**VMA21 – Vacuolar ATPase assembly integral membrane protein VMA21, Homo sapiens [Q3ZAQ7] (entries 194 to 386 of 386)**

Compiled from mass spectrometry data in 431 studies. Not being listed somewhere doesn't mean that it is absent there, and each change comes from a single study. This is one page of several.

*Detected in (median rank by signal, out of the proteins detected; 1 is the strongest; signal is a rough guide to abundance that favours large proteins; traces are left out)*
• lymphoma cell lines: #4300 of 9100 (1 study)
• kidney: #3600 of 6400 (1 study)
• valve interstitial cells: #4000 of 7600 (1 study)
• SET-2 cells: #3500 of 5900 (1 study)
• U937 cells: #3500 of 5800 (3 studies, 3400 to 3800)
• PLB-985 cells: #3500 of 5900 (1 study)
• Merkel cell carcinoma xenograft tumor (Homo sapiens with Mus musculus): #4800 of 11000 (1 study)
• MM6 cells: #3600 of 5900 (1 study)
• proximal tubular epithelial cells: #3700 of 6400 (1 study)
• dermal microvascular endothelial cells: #3700 of 6500 (1 study)
• Flp-In 293 cells: #4100 of 7700 (1 study)
• NT2-D1 cells: #3300 of 5000 (1 study)
• 1321N1 cells: #4900 of 11000 (1 study)
• cancer-associated fibroblasts: #3800 of 6400 (1 study)
• LS180 cells: #4900 of 11000 (1 study)
• PL-21 cells: #3600 of 5700 (1 study)
• HFF-1 cells (Homo sapiens with Human betaherpesvirus 5): #3400 of 5100 (1 study)
• Caco-2 cells: #4100 of 7400 (1 study)
• testis: #3600 of 5700 (1 study)
• HPNE cells: #3400 of 4900 (1 study)
• tumor pericytes: #3600 of 5600 (1 study)
• embryoid bodies: #4700 of 9500 (1 study)
• colorectal cancer organoids: #3800 of 6200 (1 study)
• osteosarcoma cells: #4100 of 7100 (1 study)
• HFF-1 cells: #3900 of 6500 (2 studies, 2600 to 5300)
• Caco-2 cells (Homo sapiens with Severe acute respiratory syndrome coronavirus 2): #4200 of 7400 (1 study)
• KYSE-270 cells: #4500 of 8300 (1 study)
• 1BR3-hTERT cells: #4200 of 7400 (1 study)
• T47D cells: #3700 of 5600 (1 study)
• ovarian clear cell carcinoma cells: #3900 of 6100 (1 study)
• TT cells: #4400 of 8100 (1 study)
• jejunal enteroids: #4100 of 6700 (1 study)
• HMy2.C1R cells: #4400 of 7700 (1 study)
• NB4 cells: #3800 of 6000 (1 study)
• induced neurons: #4400 of 7600 (3 studies, 1600 to 4600)
• Ewing sarcoma xenograft tumors (Homo sapiens with Mus musculus): #3700 of 5600 (1 study)
• organotypic epidermis: #4100 of 6700 (1 study)
• giant cell tumor of bone cells: #4200 of 7000 (1 study)
• HaCaT cells: #4800 of 9000 (2 studies, 4200 to 5400)
• Panc 10.05 cells: #3800 of 5500 (1 study)
• anterior lens capsule: #3800 of 5500 (1 study)
• SD-1 cells: #3900 of 5700 (1 study)
• cerebral cortex: #3800 of 5500 (1 study)
• KG-1a cells: #4000 of 6000 (1 study)
• SNU-423 cells: #4200 of 6600 (1 study)
• iPSC-derived neuronal cells: #4500 of 7600 (1 study)
• OCI-AML5 cells: #4000 of 5900 (1 study)
• SKM-1 cells: #4100 of 6000 (1 study)
• NCI-H929 cells: #5000 of 8500 (1 study)
• COR-L24 cells: #5000 of 8500 (1 study)
• cardiac organoids: #4400 of 6600 (1 study)
• A549-hACE2 cells: #4400 of 6700 (1 study)
• KBM-7 cells: #4700 of 7500 (1 study)
• SK-MEL-28 cells: #5700 of 11000 (1 study)
• A549 cells (Homo sapiens with Simian adenovirus Y25 with Severe acute respiratory syndrome coronavirus 2): #4400 of 6400 (1 study)
• A549-hACE2 cells (Homo sapiens with Severe acute respiratory syndrome coronavirus 2): #4500 of 6700 (1 study)
• foreskin fibroblasts: #4700 of 7200 (1 study)
• induced pluripotent stem cells: #4900 of 7900 (7 studies, 1000 to 5600)
• SU.86.86 cells: #5000 of 7900 (1 study)
• bone marrow mesenchymal stem cells: #4700 of 7100 (1 study)
• trophectoderm-like cells: #5300 of 8600 (1 study)
• GAMG cells: #4900 of 7400 (1 study)
• NALM-6 cells: #5100 of 8100 (1 study)
• GP2d cells: #4700 of 6700 (1 study)
• osteoblasts: #4800 of 7100 (1 study)
• NCI-H1975 cells: #5100 of 7900 (1 study)
• RKO cells: #4900 of 7000 (1 study)
• SK-MEL-2 cells: #5200 of 8000 (1 study)
• placenta barrier model: #5000 of 7200 (1 study)
• LM2 cells: #5100 of 7400 (1 study)
• colorectal tumor: #6100 of 10000 (1 study)
• MEL202 R625G-DEG cells: #5500 of 7900 (1 study)
• kidney tubular epithelial cells: #6100 of 9200 (1 study)
• LPS141 cells: #5800 of 8200 (1 study)

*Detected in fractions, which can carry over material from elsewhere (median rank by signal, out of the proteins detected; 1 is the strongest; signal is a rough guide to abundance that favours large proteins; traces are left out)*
• P493-6 cells, membranes: #120 of 2700 (1 study)
• HEK293T cells, REEP5-positive ER membrane vesicles: #210 of 3700 (1 study)
• A549 cells, late endosomes (Homo sapiens with Influenza A virus): #460 of 7200 (1 study)
• HEK293T cells, SEC61b-positive ER membrane vesicles: #220 of 1700 (1 study)
• induced pluripotent stem cells, mitochondria-enriched membranes: #320 of 3300 (1 study)
• HEK293T cells, lysosomes: #320 of 2700 (1 study)
• A549 cells, early endosomes (Homo sapiens with Influenza A virus): #560 of 7400 (1 study)
• fibroblasts, mitochondria-enriched membranes: #400 of 3100 (1 study)
• umbilical vein endothelial cells, mitochondria: #410 of 2900 (1 study)
• HEK293T cells, mitochondria: #450 of 2800 (2 studies, 340 to 560)
• umbilical vein endothelial cells, mitochondria (Homo sapiens with Acinetobacter baumannii): #440 of 2600 (1 study)
• BEAS-2B cells, cytoplasm: #570 of 3800 (1 study)
• lung adenocarcinoma cell lines, membranes: #510 of 2200 (1 study)
• U2OS cells, mitochondrial membranes: #690 of 3600 (1 study)
• BEAS-2B cells, nucleus: #870 of 3600 (1 study)
• HEK293F cells, microsomes: #860 of 3500 (1 study)
• HEK293 cells, soluble fraction: #1000 of 4300 (1 study)
• rhabdomyosarcoma cells, membranes: #990 of 3300 (1 study)
• U2OS cells, mitochondria-enriched membranes: #1100 of 3900 (1 study)
• PC-3 cells, membranes: #1300 of 4600 (1 study)
• HEK293T cells, microsomes: #1800 of 6400 (1 study)

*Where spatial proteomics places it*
• endoplasmic reticulum: Flp-In 293 cells, HEK293 cells, CFBE41o- cells, A549 cells

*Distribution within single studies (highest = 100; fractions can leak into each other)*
• HBMEC/ciB cells crude membranes 100, hCMEC/D3 cells crude membranes 95, hCMEC/D3 cells plasma membrane 57, HBMEC/ciB cells plasma membrane 50
• BT-549 cells 100, HCC70 cells 64, HCC1954 cells 60, MCF7 cells 60, down to HCC1937 cells 48
• BT-549 cells 100, HCC2157 cells 71, MDA-MB-468 cells 69, MDA-MB-231 cells 68, down to HCC1599 cells 46
• HL-60 cells 100, ME-1 cells 70, Mono-Mac-6 cells 60, UT-7 cells 56, down to OCI-AML2 cells 27
• SNU-387 cells 100, HLF cells 24, HLE cells 22, PH5CH hepatocytes 18, down to Huh7 cells 4
• MCF7 cells 100, SK-MEL-2 cells 80, A431 cells 59, NCI-H2030 cells 39, down to K562 cells 22
• SW1990 cells 100, AsPC-1 cells 74, PANC-1 cells 73, Panc 10.05 cells 40, down to HPAC cells 29
• SNU-387 cells 100, PH5CM-LTb1 cells 53, PH5CH-LTm cells 42, HLF cells 24, down to Huh7 cells 4
• CaOV3 cells 100, OVSAHO cells 91, ES-2 cells 69, JHOC-5 cells 65, down to KURAMOCHI cells 35
• BT-549 cells 100, MDA-MB-231 cells 67, MCF10A cells 43
• fractions of HEK293T cells: REEP5-positive ER membrane vesicles 100, microsomes 7, whole 3
• fractions of HEK293T cells: SEC61b-positive ER membrane vesicles 100, microsomes 10, whole 4
• fractions of MDA-MB-231 cells: large extracellular vesicles 100, motile vesicles 92, blebbisomes 84, small extracellular vesicles 6

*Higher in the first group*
• RTCB knockout vs non-targeting control, both pre-treated with interferon alpha, in human A549 lung adenocarcinoma cells pre-treated with interferon alpha: quantified only in RTCB KO (n=4)
• cisplatin vs dimethylformamide vehicle, in human A549 lung carcinoma cells: 1.5x (n=5)
• BT-549 triple-negative breast cancer cells vs non-tumorigenic MCF-10A cells, in human BT-549 breast cancer cells vs human MCF-10A breast epithelial cells: 2.4x (n=9)
• FBL knockdown vs scrambled control, 96 h, in cultured human cells: 1.3x (n=3)
• STIL vs FOXJ1-negative epithelium, in laser-microdissected epithelial cells from human fallopian tube lesions and high-grade serous carcinoma: 1.5x (n=8)
• chronic heat stress 39 °C for 4 days vs 37 °C, wild type, in human HEK293T cells: 1.6x (n=3)
• MG132 vs DMSO in cysteine-free medium, in human HEK293T cells: 2.7x (n=4)
• MLN4924 vs DMSO in cysteine-free medium, in human HEK293T cells: 2.9x (n=4)
• 14 days on 2D polystyrene vs day 0, in CD34-positive hematopoietic stem cells from mobilized peripheral blood of healthy donors, expanded in vitro: 4.9x (n=4)
• narciclasine (24 h) vs DMSO, in human HMC3 microglial cells: 3.3x (n=3)
• Torin2 (24 h) vs DMSO, in human HMC3 microglial cells: 3.1x (n=3)
• Inflachromene (5 days) vs untreated, in proliferative early-passage human IMR90 lung fibroblasts: 1.7x (n=3)
• day 7 of neuronal induction vs undifferentiated iPSCs, in human iPSC-derived cells carrying doxycycline-inducible NGN2, cultured feeder-free: 1.5x (n=3)
• day 14 of neuronal induction vs undifferentiated iPSCs, in human iPSC-derived cells carrying doxycycline-inducible NGN2, cultured feeder-free: 1.7x (n=3)
• day 4 of differentiation vs day 0 iPSCs, in human Ff-I01 iPSCs differentiated into hepatocyte-like cells in 2D culture: 1.7x (n=2)
• day 7 of differentiation vs day 0 iPSCs, in human Ff-I01 iPSCs differentiated into hepatocyte-like cells in 2D culture: 2.2x (n=3)
• chronic BRAF-inhibitor resistant vs parental, both DMSO-treated, in human K029A melanoma cells: 1.7x (n=3)
• pitavastatin plus GGPP vs pitavastatin alone, in BRAF-inhibitor resistant cells, in human K029A melanoma cells: 1.3x (n=3)
• compound T (48 h) vs DMSO, in human LNCaP cells: 2.2x (n=3)
• long-term estrogen-deprived (LTED) cells in their own estrogen-free medium vs parental cells in normal medium, in human MCF7 breast cancer cells: 2.3x (n=3)
• tamoxifen-resistant (TAMR) cells with 4-hydroxytamoxifen vs parental cells in normal medium, in human MCF7 breast cancer cells: 2.1x (n=3)
• long-term estrogen deprivation vs parental regular medium, in human MCF7 breast cancer cells: 2.4x (n=3)
• radioresistant vs parental (radiosensitive), in human MDA-MB-231 triple-negative breast cancer cells: 1.9x (n=3)
• KANSL2 overexpression vs empty-vector control, in human NCI-H929 multiple myeloma cells: 1.3x (n=4)
• doxycycline-induced CDS2 knockout vs DMSO vehicle, in human OMM2.5 uveal melanoma cells expressing Cas9 with a doxycycline-inducible CDS2 sgRNA: 1.4x (n=3)
• RMC-7977 (168 h) vs DMSO, in human PANC-1 pancreatic cancer cells: 1.9x (n=3)
• day 18 vs day 0 of neuronal induction, 3D culture, in human ReNcell neural stem cells differentiated into neurons: 1.3x (n=2)
• 10 µM TBBPA vs DMSO (8 days), in in vitro differentiated human SGBS adipocytes: 1.7x (n=4)
• 10 µM TBBPS vs DMSO (8 days), in in vitro differentiated human SGBS adipocytes: 1.5x (n=4)
• differentiation for 10 days vs undifferentiated, wild type, in human SH-SY5Y neuroblastoma cells: 2.3x (n=3)
• CPSF6 knockdown vs non-silencing control, both at 39 °C, in human U-2 OS osteosarcoma cells: quantified only in CPSF6 KD 39 °C (n=4)

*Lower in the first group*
• 22Rv1 prostate cancer cells vs benign RWPE-1 cells, both in MEM, in human 22Rv1 prostate cancer cells vs human RWPE-1 benign prostate epithelial cells: 3.8x (n=3)
• TGS1 knockdown vs control shRNA, in human acute myeloid leukaemia cells: 1.9x (n=3)
• Torin vs DMSO, in cultured human cells (FamC set): 1.4x (n=4)
• gefitinib-resistant HCC827/GR vs parental HCC827, in human HCC827 lung adenocarcinoma cells: 2.5x (n=3)
• diclofenac vs DMSO vehicle, in human HepG2 hepatoma cells: 2.4x (n=3)
• day 1 vs day 0 of neuronal differentiation, in H9 human embryonic stem cells differentiating into induced neurons by NGN2 induction: 1.3x (n=2)
• day 4 vs day 0 of neuronal differentiation, in H9 human embryonic stem cells differentiating into induced neurons by NGN2 induction: 1.5x (n=2)
• day 6 vs day 0 of neuronal differentiation, in H9 human embryonic stem cells differentiating into induced neurons by NGN2 induction: 1.5x (n=2)
• day 12 vs day 0 of neuronal differentiation, in H9 human embryonic stem cells differentiating into induced neurons by NGN2 induction: 1.4x (n=2)
• day 17 of differentiation vs day 0, in human induced pluripotent stem cells differentiated into keratinocytes in culture: 1.9x (n=5)
• pitavastatin (24 h) vs DMSO, in BRAF-inhibitor resistant cells, in human K029A melanoma cells: 1.6x (n=3)
• LNCaP prostate cancer cells vs benign RWPE-1 cells, both in MEM, in human LNCaP prostate cancer cells vs human RWPE-1 benign prostate epithelial cells: 1.9x (n=3)
• cisplatin-resistant vs cisplatin-sensitive, in human MDA-MB-231 triple-negative breast cancer cells: 1.8x (n=3)
• doxycycline-induced EWSR1-FLI1 knockdown vs untreated, in human MHH-ES-1 Ewing sarcoma cells with doxycycline-inducible EWSR1-FLI1 shRNA: 1.7x (n=3)
• IGF1 supplementation vs none, day 3 of differentiation, in primary human myotubes differentiated in culture from skeletal muscle myoblasts in serum-free medium: 2.2x (n=4)
• IGF1 supplementation vs none, day 5 of differentiation, in primary human myotubes differentiated in culture from skeletal muscle myoblasts in serum-free medium: 2.2x (n=4)
• IGF1 supplementation vs none, day 9 of differentiation, in primary human myotubes differentiated in culture from skeletal muscle myoblasts in serum-free medium: 1.7x (n=4)
• IGF1 supplementation vs none, day 10 of differentiation, in primary human myotubes differentiated in culture from skeletal muscle myoblasts in serum-free medium: 2x (n=4)
• IFN-γ (48 h) vs no IFN-γ, both with negative control siRNA, in human NCI-H1944 lung adenocarcinoma cells: 1.8x (n=3)
• ATG9A knockout vs sgGAL4 control, in human OVCAR-8 ovarian cancer cells: 1.7x (n=3)
• differentiated vs undifferentiated, wild type, in human SH-SY5Y neuroblastoma cells: 3.3x (n=3)
• FT671 vs DMSO, undifferentiated, in human SH-SY5Y neuroblastoma cells: 1.6x (n=3)
• acidic pH 6.4 vs pH 7.4, both in hypoxia, in human SW1222 colorectal cancer cells: 1.6x (n=3)
• temozolomide for 6 days vs untreated, in human U251 glioblastoma cells under continuous temozolomide treatment: 3.8x (n=5)
• temozolomide for 10 days vs untreated, in human U251 glioblastoma cells under continuous temozolomide treatment: 3.2x (n=5)

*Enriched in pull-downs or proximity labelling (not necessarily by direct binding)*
• calnexin-HA pull-down vs untagged-cell pull-down, mock-infected, in anti-HA pull-downs of ER-enriched post-mitochondrial fractions from human A549 cells: quantified only in CNX-HA mock (n=6)
• TurboID-KCNK3 pull-down vs YFP or empty-vector control, in streptavidin pull-downs of biotinylated proteins from human cells expressing TurboID constructs: quantified only in TurboID-KCNK3 (n=4)
• TurboID-CFTR WT pull-down vs non-transfected cells, in streptavidin pull-downs of biotinylated proteins from human HEK293 cells: quantified only in TurboID-CFTR WT (n=4)
• Drp1 nanotrap D7 pull-down vs GFP-Trap control, in anti-Drp1 nanotrap and GFP-Trap pull-downs from soluble lysates of human HEK293 cells: 2.3x (n=3)
• TurboID-NUDT5 vs TurboID-GFP, in streptavidin pull-downs from human HEK293 Flp-In cells expressing doxycycline-induced TurboID-NUDT5, grown with adenosine and biotin vs streptavidin pull-downs from human HEK293 Flp-In cells expressing doxycycline-induced TurboID-GFP, grown with adenosine and biotin: 2x (n=3)
• TurboID-TMEM120A vs TurboID-NES, in streptavidin pull-downs from ER membrane fractions of human HEK293T cells treated with oleic acid: 10x (n=3)
• OB-b3 probe (1 µM) vs null probe (20 µM), in biotin-azide Neutravidin pull-downs of photo-crosslinked probe-labelled proteins from human SJSA-1 cells: quantified only in OB-b3 probe (n=4)
• OP-1 probe (10 µM) vs null probe (20 µM), in biotin-azide Neutravidin pull-downs of photo-crosslinked probe-labelled proteins from human SJSA-1 cells: quantified only in OP-1 probe (n=4)
• PP-2 probe (5 µM) vs null probe (20 µM), in biotin-azide Neutravidin pull-downs of photo-crosslinked probe-labelled proteins from human SJSA-1 cells: quantified only in PP-2 probe (n=4)
• Env BioID vs negative control, in BioID proximity-labelled proteins from human T-REx HEK293 cells: 14x (n=4)
• NS2A BioID vs negative control, in BioID proximity-labelled proteins from human T-REx HEK293 cells: 14x (n=3)
• NS2B BioID vs negative control, in BioID proximity-labelled proteins from human T-REx HEK293 cells: 13x (n=4)
• NS4A BioID vs negative control, in BioID proximity-labelled proteins from human T-REx HEK293 cells: 30x (n=4)
• NS4B BioID vs negative control, in BioID proximity-labelled proteins from human T-REx HEK293 cells: 23x (n=4)

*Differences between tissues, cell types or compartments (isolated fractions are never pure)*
• membrane/organelle fraction vs cytosol, resting cells, in Homo sapiens CD4+ T cells: 3x higher (n=3)
• plasma membrane vs crude membrane in HBMEC/ciB cells, in Homo sapiens HBMEC/ciB cells: 2x lower (n=3)
• plasma membrane vs crude membrane in hCMEC/D3 cells, in Homo sapiens hCMEC/D3 cells: 1.8x lower (n=3)
• HCT116 vs HCT15 cells, both with BSA vehicle, in Homo sapiens: 1.5x lower (n=6)
• microsomes vs cell lysate, in human HEK293T cells expressing cleavable epitope-tagged REEP5: 2.4x higher (n=3)
• microsomes vs cell lysate, in human HEK293T cells expressing cleavable epitope-tagged SEC61b: 2.4x higher (n=3)
• hepatic stellate cells vs hepatocytes, in Homo sapiens: 2.5x higher (n=3)
• HepG2 cells vs PH5CH hepatocytes, in Homo sapiens: 1.9x lower (n=3)
• KURAMOCHI vs OVSAHO cells, in Homo sapiens: 2.5x lower (n=6)
• KURAMOCHI vs NIHOVCAR3 cells, in Homo sapiens: 1.8x lower (n=6)
• KURAMOCHI vs CAOV3 cells, in Homo sapiens: 2.9x lower (n=6)
• MoVes vs small EVs, in extracellular vesicles from human MDA-MB-231 breast cancer cells: 12x higher (n=3)
• nucleus vs cytosol, in human neural stem cells: 1.5x higher (n=4)
• PC3 vs 22RV1 cells, both vehicle controls in full medium, in Homo sapiens: 2.5x higher (n=2)